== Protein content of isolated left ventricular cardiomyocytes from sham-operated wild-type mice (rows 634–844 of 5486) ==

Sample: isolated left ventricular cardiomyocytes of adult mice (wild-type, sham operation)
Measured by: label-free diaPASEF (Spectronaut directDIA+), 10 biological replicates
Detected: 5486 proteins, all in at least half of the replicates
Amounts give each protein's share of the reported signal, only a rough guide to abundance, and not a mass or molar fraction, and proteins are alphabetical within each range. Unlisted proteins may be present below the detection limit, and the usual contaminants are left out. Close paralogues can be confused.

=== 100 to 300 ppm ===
012
2310061I04Rik (RIKEN cDNA 2310061I04 gene) [B8JJ66]
A2m (Alpha-2-macroglobulin-P) [Q6GQT1]
Acox1 (Peroxisomal acyl-coenzyme A oxidase 1) [Q9R0H0]
Acp6 (Lysophosphatidic acid phosphatase type 6) [Q8BP40]
Acsf2 (Medium-chain acyl-CoA ligase ACSF2, mitochondrial) [Q8VCW8]
Acsf3 (Malonate--CoA ligase ACSF3, mitochondrial) [Q3URE1]
Actr1a (Alpha-centractin) [P61164]
Adck1 (AarF domain-containing protein kinase 1) [Q9D0L4]
Adss1 (Adenylosuccinate synthetase isozyme 1) [P28650]
Afg1l (AFG1-like ATPase) [Q3V384]
Agk (Acylglycerol kinase, mitochondrial) [Q9ESW4]
Akap12 (A-kinase anchor protein 12) [Q9WTQ5]
Akr1b1 (Aldo-keto reductase family 1 member B1) [P45376]
Aldh3a2 (Aldehyde dehydrogenase family 3 member A2) [P47740]
Anp32a (Acidic leucine-rich nuclear phosphoprotein 32 family member A) [O35381]
Anxa5 (Annexin A5) [P48036]
Ap2a1 (AP-2 complex subunit alpha-1) [P17426]
Ap2m1 (AP-2 complex subunit mu) [P84091]
Armcx5 (Armadillo repeat-containing X-linked protein 5) [Q3UZB0]
Arpc2 (Actin-related protein 2/3 complex subunit 2) [Q9CVB6]
Art3 (Ecto-ADP-ribosyltransferase 3) [Q8R2G4]
Asph (Aspartyl/asparaginyl beta-hydroxylase) [Q8BSY0]
Atp1b3 (Sodium/potassium-transporting ATPase subunit beta-3) [P97370]
Atp5o (ATP synthase subunit O, mitochondrial) [A0A338P776]
B2m (Beta-2-microglobulin) [P01887]
C1qbp (Complement component 1 Q subcomponent-binding protein, mitochondrial) [Q8R5L1]
C4b (Complement C4-B) [P01029]
Capza2 (F-actin-capping protein subunit alpha-2) [P47754]
Cars2 (Probable cysteine--tRNA ligase, mitochondrial) [Q8BYM8]
Casp12 (Caspase-12) [O08736]
Cd151 (CD151 antigen) [O35566]
Cd81 (CD81 antigen) [P35762]
Cdc42 (Cell division control protein 42 homolog) [P60766]
Cdh13 (Cadherin-13) [Q9WTR5]
Cdh2 (Cadherin-2) [P15116]
Ckap4 (Cytoskeleton-associated protein 4) [Q8BMK4]
Coch (Cochlin) [Q62507]
Coq5 (2-methoxy-6-polyprenyl-1,4-benzoquinol methylase, mitochondrial) [Q9CXI0]
Coq7 (NADPH-dependent 3-demethoxyubiquinone 3-hydroxylase, mitochondrial) [P97478]
Cp (Ceruloplasmin) [Q61147]
Cpox (Oxygen-dependent coproporphyrinogen-III oxidase, mitochondrial) [P36552]
Creg1 (Protein CREG1) [O88668]
Crmp1 (Dihydropyrimidinase-related protein 1) [P97427]
Ctnna1 (Catenin alpha-1) [P26231]
Ctnnb1 (Catenin beta-1) [Q02248]
Cxadr (Coxsackievirus and adenovirus receptor homolog) [P97792]
Cyb5b (Cytochrome b5 type B) [Q9CQX2]
Cyb5r1 (NADH-cytochrome b5 reductase 1) [Q9DB73]
Cyp51a1 (Lanosterol 14-alpha demethylase) [Q8K0C4]
Dad1 (Dolichyl-diphosphooligosaccharide--protein glycosyltransferase subunit DAD1) [P61804]
Dars1 (Aspartate--tRNA ligase, cytoplasmic) [Q922B2]
Dcakd (Dephospho-CoA kinase domain-containing protein) [Q8BHC4]
Ddx5 (Probable ATP-dependent RNA helicase DDX5) [Q61656]
Dglucy (D-glutamate cyclase, mitochondrial) [Q8BH86]
Dhodh (Dihydroorotate dehydrogenase (quinone), mitochondrial) [O35435]
Dmac1 (Distal membrane-arm assembly complex protein 1) [Q9CQ00]
Dmd (Dystrophin) [P11531]
Dnaja2 (DnaJ homolog subfamily A member 2) [Q9QYJ0]
Dnajc11 (DnaJ homolog subfamily C member 11) [Q5U458]
Dpt (Dermatopontin) [Q9QZZ6]
Dysf (Dysferlin) [Q9ESD7]
Echdc3 (Enoyl-CoA hydratase domain-containing protein 3, mitochondrial) [Q9D7J9]
Ecsit (Evolutionarily conserved signaling intermediate in Toll pathway, mitochondrial) [A0A0R4J174]
Eif4a2 (Eukaryotic initiation factor 4A-II) [P10630]
Emc1 (ER membrane protein complex subunit 1) [Q8C7X2]
Ethe1 (Persulfide dioxygenase ETHE1, mitochondrial) [Q9DCM0]
Fahd1 (Oxaloacetate tautomerase FAHD1, mitochondrial) [Q8R0F8]
Fdx1 (Adrenodoxin, mitochondrial) [P46656]
Fermt2 (Fermitin family homolog 2) [Q8CIB5]
Fkbp3 (Peptidyl-prolyl cis-trans isomerase FKBP3) [Q62446]
Ganab (Neutral alpha-glucosidase AB) [Q8BHN3]
Gdi2 (Rab GDP dissociation inhibitor beta) [Q61598]
Gk (Glycerol kinase) [Q64516]
Grhpr (Glyoxylate reductase/hydroxypyruvate reductase) [Q91Z53]
Gucy2f (Retinal guanylyl cyclase 2) [Q5SDA5]
H1-5 (Histone H1.5) [P43276]
Hccs (Holocytochrome c-type synthase) [P53702]
Hnrnpc (Heterogeneous nuclear ribonucleoproteins C1/C2) [Q9Z204]
Hras (GTPase HRas) [Q61411]
Hsd17b11 (Estradiol 17-beta-dehydrogenase 11) [Q9EQ06]
Icam2 (Intercellular adhesion molecule 2) [P35330]
Itga6 (Integrin alpha-6) [Q61739]
Itih4 (Inter alpha-trypsin inhibitor, heavy chain 4) [A6X935]
Kgd4 (Alpha-ketoglutarate dehydrogenase component 4) [Q9CQX8]
Lamp1 (Lysosome-associated membrane glycoprotein 1) [P11438]
Lars2 (Probable leucine--tRNA ligase, mitochondrial) [Q8VDC0]
Lclat1 (Lysocardiolipin acyltransferase 1) [Q3UN02]
Lman1 (Protein ERGIC-53) [Q9D0F3]
Mars2 (Methionine--tRNA ligase, mitochondrial) [Q499X9]
Mrpl37 (Large ribosomal subunit protein mL37) [Q921S7]
Mrpl39 (Large ribosomal subunit protein mL39) [Q9JKF7]
Mrpl4 (Large ribosomal subunit protein uL4m) [Q9DCU6]
Mrps23 (Small ribosomal subunit protein mS23) [Q8VE22]
Mrps34 (Small ribosomal subunit protein mS34) [Q9JIK9]
Mrps5 (Small ribosomal subunit protein uS5m) [Q99N87]
Mtch1 (Mitochondrial carrier homolog 1) [Q791T5]
Mtco1 (Cytochrome c oxidase subunit 1) [P00397]
Mtx1 (Metaxin-1) [P47802]
Mvp (Major vault protein) [Q9EQK5]
Mybbp1a (Myb-binding protein 1A) [Q7TPV4]
Myh14 (Myosin-14) [Q6URW6]
Myl10 (Myosin, light chain 10, regulatory) [E9QNY3]
Myl6b (Myosin light chain 6B) [Q8CI43]
Naalad2 (N-acetylated-alpha-linked acidic dipeptidase 2) [Q9CZR2]
Ncl (Nucleolin) [P09405]
Ndrg2 (Protein NDRG2) [Q9QYG0]
Ndufaf1 (Complex I intermediate-associated protein 30, mitochondrial) [Q9CWX2]
Ndufaf4 (NADH dehydrogenase [ubiquinone] 1 alpha subcomplex assembly factor 4) [Q9D1H6]
Ndufb7 (NADH dehydrogenase [ubiquinone] 1 beta subcomplex subunit 7) [Q9CR61]
Neb (Nebulin) [A0A571BF46]
Nfs1 (Cysteine desulfurase) [Q9Z1J3]
Nomo1 (BOS complex subunit NOMO1) [Q6GQT9]
Nudt7 (Peroxisomal coenzyme A diphosphatase NUDT7) [Q99P30]
Opa3 (Optic atrophy 3 protein homolog) [Q505D7]
Oxa1l (Mitochondrial inner membrane protein OXA1L) [Q8BGA9]
Oxnad1 (Oxidoreductase NAD-binding domain-containing protein 1) [Q8VE38]
Pa2g4 (Proliferation-associated protein 2G4) [P50580]
Parl (Presenilin-associated rhomboid-like protein, mitochondrial) [Q5XJY4]
Pdia6 (Protein disulfide-isomerase A6) [Q922R8]
Pfn1 (Profilin-1) [P62962]
Pkp4 (Plakophilin-4) [Q68FH0]
Plpbp (Pyridoxal phosphate homeostasis protein) [Q9Z2Y8]
Pmpcb (Mitochondrial-processing peptidase subunit beta) [Q9CXT8]
Pnpt1 (Polyribonucleotide nucleotidyltransferase 1, mitochondrial) [Q8K1R3]
Por (NADPH--cytochrome P450 reductase) [P37040]
Ppfia2 (Liprin-alpha-2) [Q8BSS9]
Prdx6 (Peroxiredoxin-6) [Q6GT24]
Prg4 (Proteoglycan 4) [Q9JM99]
Ptcd3 (Small ribosomal subunit protein mS39) [Q14C51]
Ptgr3 (Prostaglandin reductase-3) [Q8BGC4]
Pygm (Glycogen phosphorylase, muscle form) [Q9WUB3]
Rab18 (Ras-related protein Rab-18) [P35293]
Rab1a (Ras-related protein Rab-1A) [P62821]
Rab1b (Ras-related protein Rab-1B) [Q9D1G1]
Rab21 (Ras-related protein Rab-21) [P35282]
Rab6a (Ras-related protein Rab-6A) [P35279]
Rab7a (Ras-related protein Rab-7a) [P51150]
Rars2 (Probable arginine--tRNA ligase, mitochondrial) [Q3U186]
Rhoa (Transforming protein RhoA) [Q9QUI0]
Rhot1 (Mitochondrial Rho GTPase 1) [Q8BG51]
Romo1 (Reactive oxygen species modulator 1) [P60603]
Rpl17 (Large ribosomal subunit protein uL22) [Q9CPR4]
Rpl21 (Large ribosomal subunit protein eL21) [O09167]
Rpl22 (Large ribosomal subunit protein eL22) [P67984]
Rpl23 (Large ribosomal subunit protein uL14) [P62830]
Rpl23a (Large ribosomal subunit protein uL23) [P62751]
Rpl31 (Large ribosomal subunit protein eL31) [P62900]
Rpl32 (Large ribosomal subunit protein eL32) [P62911]
Rpl36 (Large ribosomal subunit protein eL36) [P47964]
Rpl37a (Large ribosomal subunit protein eL43) [P61514]
Rpl3l (Large ribosomal subunit protein uL3-like) [E9PWZ3]
Rpl9 (Large ribosomal subunit protein uL6) [P51410]
Rplp1 (Large ribosomal subunit protein P1) [P47955]
Rps20 (Small ribosomal subunit protein uS10) [P60867]
Rps27l (Small ribosomal subunit protein eS27-like) [Q6ZWY3]
Rras (Ras-related protein R-Ras) [P10833]
Rras2 (Ras-related protein R-Ras2) [P62071]
Rsu1 (Ras suppressor protein 1) [Q01730]
Rtn3 (Reticulon-3) [Q9ES97]
S100a10 (Protein S100-A10) [P08207]
Scarb2 (Lysosome membrane protein 2) [O35114]
Scp2 (Sterol carrier protein 2) [P32020]
Septin7 (Septin) [E9Q1G8]
Serhl (Serine hydrolase-like protein) [Q9EPB5]
Setd3 (Actin-histidine N-methyltransferase) [Q91WC0]
Sgcb (Beta-sarcoglycan) [P82349]
Slc25a22 (Mitochondrial glutamate carrier 1) [Q9D6M3]
Slc27a1 (Long-chain fatty acid transport protein 1) [Q60714]
Slirp (SRA stem-loop-interacting RNA-binding protein, mitochondrial) [Q9D8T7]
Slit2 (Slit homolog 2 protein) [Q9R1B9]
Slmap (Sarcolemmal membrane-associated protein) [Q3URD3]
Sorbs2 (Sorbin and SH3 domain-containing protein 2) [Q3UTJ2]
Spr (Sepiapterin reductase) [Q91XH5]
Sspn (Sarcospan) [Q62147]
Suox (Sulfite oxidase, mitochondrial) [Q8R086]
Surf4 (Surfeit locus protein 4) [Q64310]
Tagln2 (Transgelin-2) [Q9WVA4]
Tcp1 (T-complex protein 1 subunit alpha) [P11983]
Tfam (Transcription factor A, mitochondrial) [P40630]
Tfrc (Transferrin receptor protein 1) [Q62351]
Timm13 (Mitochondrial import inner membrane translocase subunit Tim13) [P62075]
Timm21 (Mitochondrial import inner membrane translocase subunit Tim21) [Q8CCM6]
Timmdc1 (Complex I assembly factor TIMMDC1, mitochondrial) [Q8BUY5]
Tmem14c (Transmembrane protein 14C) [Q9CQN6]
Tmem186 (Transmembrane protein 186) [Q9CR76]
Tmem33 (Transmembrane protein 33) [Q9CR67]
Tmem38a (Trimeric intracellular cation channel type A) [Q3TMP8]
Tmlhe (Trimethyllysine dioxygenase, mitochondrial) [Q91ZE0]
Tmsb4x (Thymosin beta-4) [P20065]
Tnxb (Tenascin XB) [A0A571BG59]
Tomm20 (Mitochondrial import receptor subunit TOM20 homolog) [Q9DCC8]
Tomm40 (Mitochondrial import receptor subunit TOM40 homolog) [Q9QYA2]
Tst (Thiosulfate sulfurtransferase) [P52196]
Uggt1 (UDP-glucose:glycoprotein glucosyltransferase 1) [Q6P5E4]
Uqcc1 (Ubiquinol-cytochrome c reductase complex assembly factor 1) [Q9CWU6]
Vapa (Vesicle-associated membrane protein-associated protein A) [Q9WV55]
Vps35 (Vacuolar protein sorting-associated protein 35) [Q9EQH3]
Wdr1 (WD repeat-containing protein 1) [O88342]

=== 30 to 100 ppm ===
C1qc (Complement C1q subcomponent subunit C) [Q02105]
Cd200 (OX-2 membrane glycoprotein) [O54901]
Cdk5rap2 (CDK5 regulatory subunit-associated protein 2) [Q8K389]
Dag1 (Dystroglycan 1) [Q62165]
Iba57 (Iron-sulfur cluster assembly factor IBA57, mitochondrial) [Q8CAK1]
Lama5 (Laminin subunit alpha-5) [Q61001]
Lman2 (Vesicular integral-membrane protein VIP36) [Q9DBH5]
Mrpl24 (Large ribosomal subunit protein uL24m) [Q9CQ06]
Rap1b (Ras-related protein Rap-1b) [Q99JI6]
Slc30a9 (Proton-coupled zinc antiporter SLC30A9, mitochondrial) [Q5IRJ6]
Timm29 (Mitochondrial import inner membrane translocase subunit Tim29) [Q8BGX2]
Tmx3 (Protein disulfide-isomerase TMX3) [Q8BXZ1]